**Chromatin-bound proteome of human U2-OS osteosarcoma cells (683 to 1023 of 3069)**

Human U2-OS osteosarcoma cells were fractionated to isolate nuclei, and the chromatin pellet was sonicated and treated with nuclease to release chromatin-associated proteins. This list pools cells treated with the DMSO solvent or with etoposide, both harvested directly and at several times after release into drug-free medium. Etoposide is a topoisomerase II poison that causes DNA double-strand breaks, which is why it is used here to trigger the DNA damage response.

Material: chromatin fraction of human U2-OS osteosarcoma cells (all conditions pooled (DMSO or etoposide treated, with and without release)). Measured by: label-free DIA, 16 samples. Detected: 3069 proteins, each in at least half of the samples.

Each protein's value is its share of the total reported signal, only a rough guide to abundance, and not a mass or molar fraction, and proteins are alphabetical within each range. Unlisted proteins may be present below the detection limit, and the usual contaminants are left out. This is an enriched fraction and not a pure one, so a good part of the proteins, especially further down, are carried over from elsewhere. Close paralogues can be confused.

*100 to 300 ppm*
Symbol	Protein
ACTG2	Actin, gamma-enteric smooth muscle
ADNP	Activity-dependent neuroprotector homeobox protein
AHNAK	Neuroblast differentiation-associated protein AHNAK
APOOL	MICOS complex subunit MIC27
ARL6IP6	ADP-ribosylation factor-like protein 6-interacting protein 6
ARPC2	Actin-related protein 2/3 complex subunit 2
ARPC5L	Actin-related protein 2/3 complex subunit 5-like protein
ASPM	Abnormal spindle-like microcephaly-associated protein
ATP2A2	Sarcoplasmic/endoplasmic reticulum calcium ATPase 2
ATP6AP1	V-type proton ATPase subunit S1
BCAS2	Pre-mRNA-splicing factor SPF27
BSG	Basigin
CARD19	Caspase recruitment domain-containing protein 19
CAVIN2	Caveolae-associated protein 2
CCAR2	Cell cycle and apoptosis regulator protein 2
CCDC12	Coiled-coil domain-containing protein 12
CCDC59	Thyroid transcription factor 1-associated protein 26
CEBPB	CCAAT/enhancer-binding protein beta
CENPF	Centromere protein F
CKAP2	Cytoskeleton-associated protein 2
CKAP2L	Cytoskeleton-associated protein 2-like
CMSS1	Protein CMSS1
COX7C	Cytochrome c oxidase subunit 7C, mitochondrial
CPSF4	Cleavage and polyadenylation specificity factor subunit 4
CPSF7	Cleavage and polyadenylation specificity factor subunit 7
CRNKL1	Crooked neck-like protein 1
CSTF3	Cleavage stimulation factor subunit 3
CTCF	Transcriptional repressor CTCF
CTNNBL1	Beta-catenin-like protein 1
CWC15	Spliceosome-associated protein CWC15 homolog
DDX1	ATP-dependent RNA helicase DDX1
DDX24	ATP-dependent RNA helicase DDX24
DHX37	Probable ATP-dependent RNA helicase DHX37
DHX8	ATP-dependent RNA helicase DHX8
DIDO1	Death-inducer obliterator 1
EIF2AK2	Interferon-induced, double-stranded RNA-activated protein kinase
ENY2	Transcription and mRNA export factor ENY2
EPB41L2	Band 4.1-like protein 2
ESF1	ESF1 homolog
EWSR1	RNA-binding protein EWS
EXOSC3	Exosome complex component RRP40
EXOSC4	Exosome complex component RRP41
EXOSC5	Exosome complex component RRP46
EXOSC7	Exosome complex component RRP42
EZHIP	EZH inhibitory protein
FYTTD1	UAP56-interacting factor
GNL2	Nucleolar GTP-binding protein 2
GNL3L	Guanine nucleotide-binding protein-like 3-like protein
GRWD1	Glutamate-rich WD repeat-containing protein 1
HDAC1	Histone deacetylase 1
HDGFL2	Hepatoma-derived growth factor-related protein 2
HDGFL3	Hepatoma-derived growth factor-related protein 3
HIRA	Protein HIRA
HMG20A	High mobility group protein 20A
HSP90AB1	Heat shock protein HSP 90-beta
ISG20L2	Interferon-stimulated 20 kDa exonuclease-like 2
JADE1	Protein Jade-1
JUND	Transcription factor JunD
KDM1A	Lysine-specific histone demethylase 1A
KIF20A	Kinesin-like protein KIF20A
KRI1	Protein KRI1 homolog
LLPH	Protein LLP homolog
LMO7	LIM domain only protein 7
MAX	Protein max
MCM3AP	Germinal-center associated nuclear protein
MEN1	Menin
METAP1	Methionine aminopeptidase 1
MGST2	Microsomal glutathione S-transferase 2
MIS18BP1	Mis18-binding protein 1
MSI2	RNA-binding protein Musashi homolog 2
MTA2	Metastasis-associated protein MTA2
MYEF2	Myelin expression factor 2
MYL9	Myosin regulatory light polypeptide 9
NAA40	N-alpha-acetyltransferase 40
NDUFB6	NADH dehydrogenase [ubiquinone] 1 beta subcomplex subunit 6
NDUFC2	NADH dehydrogenase [ubiquinone] 1 subunit C2
NDUFS5	NADH dehydrogenase [ubiquinone] iron-sulfur protein 5
NDUFS7	NADH dehydrogenase [ubiquinone] iron-sulfur protein 7, mitochondrial
NDUFV1	NADH dehydrogenase [ubiquinone] flavoprotein 1, mitochondrial
NEFL	Neurofilament light polypeptide
NFIC	Nuclear factor 1 C-type
NUDT21	Cleavage and polyadenylation specificity factor subunit 5
NXT2/NXT1	NTF2-related export protein 2
PCNA	Proliferating cell nuclear antigen
PLEKHG3	Pleckstrin homology domain-containing family G member 3
POLR1C	DNA-directed RNA polymerases I and III subunit RPAC1
POLR2C	DNA-directed RNA polymerase II subunit RPB3
POLR2F	DNA-directed RNA polymerases I, II, and III subunit RPABC2
POLR2L	DNA-directed RNA polymerases I, II, and III subunit RPABC5
POM121C/POM121	Nuclear envelope pore membrane protein POM 121C
PPIB	Peptidyl-prolyl cis-trans isomerase B
PPIG	Peptidyl-prolyl cis-trans isomerase G
PRP4K	Serine/threonine-protein kinase PRP4 homolog
PTDSS1	Phosphatidylserine synthase 1
RAB15	Ras-related protein Rab-15
RACGAP1	Rac GTPase-activating protein 1
RBM17	Splicing factor 45
RFC5	Replication factor C subunit 5
RMDN3	Regulator of microtubule dynamics protein 3
RNF2	E3 ubiquitin-protein ligase RING2
RPL37A	Large ribosomal subunit protein eL43
RPS10	Small ribosomal subunit protein eS10
RRBP1	Ribosome-binding protein 1
RRP36	Ribosomal RNA processing protein 36 homolog
RTCB	RNA-splicing ligase RtcB homolog
SARNP	SAP domain-containing ribonucleoprotein
SCAF1	Splicing factor, arginine/serine-rich 19
SCAF11	Protein SCAF11
SEC11A	Signal peptidase complex catalytic subunit SEC11A
SENP3	Sentrin-specific protease 3
SMARCA4	SWI/SNF-related matrix-associated actin-dependent regulator of chromatin subfamily A member 4
SMARCB1	SWI/SNF-related matrix-associated actin-dependent regulator of chromatin subfamily B member 1
SPECC1	Cytospin-B
SPIN4	Spindlin-4
SRFBP1	Serum response factor-binding protein 1
SRSF5	Serine/arginine-rich splicing factor 5
STAG1	Cohesin subunit SA-1
SYMPK	Symplekin
TCF20	Transcription factor 20
TCIRG1	V-type proton ATPase 116 kDa subunit a 3
TEAD3	Transcriptional enhancer factor TEF-5
THOC6	THO complex subunit 6
TMCO1	Calcium load-activated calcium channel
TMED10	Transmembrane emp24 domain-containing protein 10
TOR1AIP1	Torsin-1A-interacting protein 1
TUBB4B	Tubulin beta-4B chain
UQCRH	Cytochrome b-c1 complex subunit 6, mitochondrial
UQCRQ	Cytochrome b-c1 complex subunit 8
URB2	Unhealthy ribosome biogenesis protein 2 homolog
USP36	Ubiquitin carboxyl-terminal hydrolase 36
VCP	Transitional endoplasmic reticulum ATPase
WDR5	WD repeat-containing protein 5
YES1	Tyrosine-protein kinase Yes
ZNF148	Zinc finger protein 148
ZNF22	Zinc finger protein 22
ZNF384	Zinc finger protein 384

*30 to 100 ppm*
Gene name	Protein name
ABCD3	ATP-binding cassette sub-family D member 3
ADD1	Alpha-adducin
ADD3	Gamma-adducin
AKAP8	A-kinase anchor protein 8
ARID2	AT-rich interactive domain-containing protein 2
ARPC1B	Actin-related protein 2/3 complex subunit 1B
ATAD1	Outer mitochondrial transmembrane helix translocase
ATAD5	ATPase family AAA domain-containing protein 5
ATP5MF	ATP synthase F(0) complex subunit f, mitochondrial
ATP5PB	ATP synthase peripheral stalk subunit b, mitochondrial
ATP5PO	ATP synthase peripheral stalk subunit OSCP, mitochondrial
BAK1	Bcl-2 homologous antagonist/killer
BRPF1	Peregrin
BRPF3	Bromodomain and PHD finger-containing protein 3
C19orf53	Leydig cell tumor 10 kDa protein homolog
C1QBP	Complement component 1 Q subcomponent-binding protein, mitochondrial
C1QTNF2	Complement C1q tumor necrosis factor-related protein 2
C5orf24	UPF0461 protein C5orf24
CBX8	Chromobox protein homolog 8
CCDC9	Coiled-coil domain-containing protein 9
CCDC9B	Coiled-coil domain-containing protein 9B
CDC42	Cell division control protein 42 homolog
CDCA5	Sororin
CENPL	Centromere protein L
CENPQ	Centromere protein Q
CENPT	Centromere protein T
CEPT1	Choline/ethanolaminephosphotransferase 1
CETN2	Centrin-2
CHAF1A	Chromatin assembly factor 1 subunit A
CHAF1B	Chromatin assembly factor 1 subunit B
CHD2	Chromodomain-helicase-DNA-binding protein 2
CHERP	Calcium homeostasis endoplasmic reticulum protein
CHLSN	Protein cholesin
CHMP4B	Charged multivesicular body protein 4b
CLTC	Clathrin heavy chain 1
COLGALT1	Procollagen galactosyltransferase 1
CREB1	Cyclic AMP-responsive element-binding protein 1
CWC22	Pre-mRNA-splicing factor CWC22 homolog
DDX41	Probable ATP-dependent RNA helicase DDX41
DDX46	Probable ATP-dependent RNA helicase DDX46
DENND2A	DENN domain-containing protein 2A
DHX33	ATP-dependent RNA helicase DHX33
DIMT1	Dimethyladenosine transferase
DLG1	Disks large homolog 1
DMAP1	DNA methyltransferase 1-associated protein 1
DNMT3A	DNA (cytosine-5)-methyltransferase 3A
DR1	Protein Dr1
DSG2	Desmoglein-2
EBP	3-beta-hydroxysteroid-Delta(8),Delta(7)-isomerase
EED	Polycomb protein EED
EEF1D	Elongation factor 1-delta
EFHD2	EF-hand domain-containing protein D2
EHMT2	Histone-lysine N-methyltransferase EHMT2
ERG28	Ergosterol biosynthetic protein 28 homolog
ERLIN2	Erlin-2
ETV6	Transcription factor ETV6
EXOSC1	Exosome complex component CSL4
FAM120A	Constitutive coactivator of PPAR-gamma-like protein 1
FAM98A	Protein FAM98A
FBXO28	F-box only protein 28
FIP1L1	Pre-mRNA 3'-end-processing factor FIP1
FLNB	Filamin-B
FN1	Fibronectin
FOLR1	Folate receptor alpha
FSAF1	40S small subunit processome assembly factor 1
GLE1	mRNA export factor GLE1
GNAS	Guanine nucleotide-binding protein G(s) subunit alpha isoforms XLas
GPX8	Probable glutathione peroxidase 8
GTF3C1	General transcription factor 3C polypeptide 1
HADHA	Trifunctional enzyme subunit alpha, mitochondrial
HADHB	Trifunctional enzyme subunit beta, mitochondrial
HAPLN1	Hyaluronan and proteoglycan link protein 1
HMGA2	High mobility group protein HMGI-C
INO80B	INO80 complex subunit B
IQGAP1	Ras GTPase-activating-like protein IQGAP1
KIF23	Kinesin-like protein KIF23
KIF5A	Kinesin heavy chain isoform 5A
KTN1	Kinectin
LAMTOR1	Ragulator complex protein LAMTOR1
LIN7C	Protein lin-7 homolog C
LRPPRC	Leucine-rich PPR motif-containing protein, mitochondrial
LRRC59	Leucine-rich repeat-containing protein 59
LRWD1	Leucine-rich repeat and WD repeat-containing protein 1
LSM2	U6 snRNA-associated Sm-like protein LSm2
MAVS	Mitochondrial antiviral-signaling protein
MBD1	Methyl-CpG-binding domain protein 1
MLF2	Myeloid leukemia factor 2
MMTAG2	Multiple myeloma tumor-associated protein 2
MPHOSPH8	M-phase phosphoprotein 8
MT-ND4	NADH-ubiquinone oxidoreductase chain 4
MTX3	Metaxin-3
MYL12B/MYL12A	Myosin regulatory light chain 12B
NCBP2	Nuclear cap-binding protein subunit 2
NCBP3	Nuclear cap-binding protein subunit 3
NDC1	Nucleoporin NDC1
NDUFA10	NADH dehydrogenase [ubiquinone] 1 alpha subcomplex subunit 10, mitochondrial
NDUFA11	NADH dehydrogenase [ubiquinone] 1 alpha subcomplex subunit 11
NDUFA5	NADH dehydrogenase [ubiquinone] 1 alpha subcomplex subunit 5
NDUFA6	NADH dehydrogenase [ubiquinone] 1 alpha subcomplex subunit 6
NDUFA8	NADH dehydrogenase [ubiquinone] 1 alpha subcomplex subunit 8
NDUFB3	NADH dehydrogenase [ubiquinone] 1 beta subcomplex subunit 3
NDUFB7	NADH dehydrogenase [ubiquinone] 1 beta subcomplex subunit 7
NEGR1	Neuronal growth regulator 1
NOL8	Nucleolar protein 8
NPM3	Nucleoplasmin-3
NSMCE4A	Non-structural maintenance of chromosomes element 4 homolog A
NTM	Neurotrimin
NUDT16L1	Tudor-interacting repair regulator protein
NUP188	Nucleoporin NUP188
NUP54	Nucleoporin p54
NUP62	Nuclear pore glycoprotein p62
NVL	Nuclear valosin-containing protein-like
ORC1	Origin recognition complex subunit 1
PALM2AKAP2	PALM2-AKAP2 fusion protein
PARN	Poly(A)-specific ribonuclease PARN
PDS5B	Sister chromatid cohesion protein PDS5 homolog B
PHF3	PHD finger protein 3
PKP2	Plakophilin-2
PLGRKT	Plasminogen receptor (KT)
PLK1	Serine/threonine-protein kinase PLK1
PML	Protein PML
POLR1A	DNA-directed RNA polymerase I subunit RPA1
POLR1B	DNA-directed RNA polymerase I subunit RPA2
POLR2G	DNA-directed RNA polymerase II subunit RPB7
POLR2H	DNA-directed RNA polymerases I, II, and III subunit RPABC3
PPIE	Peptidyl-prolyl cis-trans isomerase E
PPP1R10	Serine/threonine-protein phosphatase 1 regulatory subunit 10
PRKRA	Interferon-inducible double-stranded RNA-dependent protein kinase activator A
PRMT1	Protein arginine N-methyltransferase 1
PRNP	Major prion protein
PRPF31	U4/U6 small nuclear ribonucleoprotein Prp31
PWP1	Periodic tryptophan protein 1 homolog
QPCTL	Glutaminyl-peptide cyclotransferase-like protein
RAD23A/RAD23B	UV excision repair protein RAD23 homolog A
RAP1A	Ras-related protein Rap-1A
RBM10	RNA-binding protein 10
RBM19	Probable RNA-binding protein 19
RBM4	RNA-binding protein 4
RBM5	RNA-binding protein 5
RBM7	RNA-binding protein 7
RBMS1	RNA-binding motif, single-stranded-interacting protein 1
RBMS2	RNA-binding motif, single-stranded-interacting protein 2
RCOR1	REST corepressor 1
REXO4	RNA exonuclease 4
RFC2	Replication factor C subunit 2
RFC3	Replication factor C subunit 3
RFC4	Replication factor C subunit 4
RIOX1	Ribosomal oxygenase 1
ROMO1	Reactive oxygen species modulator 1
RPA1	Replication protein A 70 kDa DNA-binding subunit
RPL37	Large ribosomal subunit protein eL37
RPL39/RPL39P5	Large ribosomal subunit protein eL39
RPP25L	Ribonuclease P protein subunit p25-like protein
RPP30	Ribonuclease P protein subunit p30
RTRAF	RNA transcription, translation and transport factor protein
RUNX2	Runt-related transcription factor 2
SEC13	Protein SEC13 homolog
SEC61B	Protein transport protein Sec61 subunit beta
SEMA7A	Semaphorin-7A
SFXN1	Sideroflexin-1
SFXN3	Sideroflexin-3
SIN3A	Paired amphipathic helix protein Sin3a
SLC25A10	Mitochondrial dicarboxylate carrier
SLC25A11	Mitochondrial 2-oxoglutarate/malate carrier protein
SLX9	Ribosome biogenesis protein SLX9 homolog
SMARCE1	SWI/SNF-related matrix-associated actin-dependent regulator of chromatin subfamily E member 1
SNIP1	Smad nuclear-interacting protein 1
SNRPC	U1 small nuclear ribonucleoprotein C
SOAT1	Sterol O-acyltransferase 1
SPCS2	Signal peptidase complex subunit 2
SPOUT1	28S rRNA (uridine-N(3))-methyltransferase
SRCAP	Helicase SRCAP
SSR3	Translocon-associated protein subunit gamma
STAU2	Double-stranded RNA-binding protein Staufen homolog 2
STT3B	Dolichyl-diphosphooligosaccharide--protein glycosyltransferase subunit STT3B
SUV39H1	Histone-lysine N-methyltransferase SUV39H1
SUV39H2	Histone-lysine N-methyltransferase SUV39H2
SUZ12	Polycomb protein SUZ12
SVIL	Supervillin
SYNE2	Nesprin-2
TAF15	TATA-binding protein-associated factor 2N
TASOR	Protein TASOR
TEAD1	Transcriptional enhancer factor TEF-1
TERF2	Telomeric repeat-binding factor 2
THOC5	THO complex subunit 5
THOC7	THO complex subunit 7
TIAL1	Nucleolysin TIAR
TIMM21	Mitochondrial import inner membrane translocase subunit Tim21
TIMM23	Mitochondrial import inner membrane translocase subunit Tim23
TMED9	Transmembrane emp24 domain-containing protein 9
TMEM11	Transmembrane protein 11, mitochondrial
TMEM126A	Transmembrane protein 126A
TMEM160	Transmembrane protein 160
TMEM33	Transmembrane protein 33
TNS1	Tensin-1
TRPV4	Transient receptor potential cation channel subfamily V member 4
TYK2	Non-receptor tyrosine-protein kinase TYK2
USP42	Ubiquitin carboxyl-terminal hydrolase 42
UTP25	U3 small nucleolar RNA-associated protein 25 homolog
VRK2	Serine/threonine-protein kinase VRK2
WFS1	Wolframin
YME1L1	ATP-dependent zinc metalloprotease YME1L1
ZMYM4	Zinc finger MYM-type protein 4
ZNF185	Zinc finger protein 185
ZNF346	Zinc finger protein 346